== Oryza sativa Os02g0686600, Os02g0686600 protein ==

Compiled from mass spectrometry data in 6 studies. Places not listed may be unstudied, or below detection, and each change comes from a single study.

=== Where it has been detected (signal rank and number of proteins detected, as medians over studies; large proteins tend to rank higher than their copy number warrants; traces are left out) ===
- seed [no. 1600 of 6000 (1 study)]
- leaf [no. 2000 of 7700 (4 studies, 1300 to 2300)]
- cultured cells [no. 1100 of 1900 (1 study)]
- seedling [no. 2200 of 4200 (1 study)]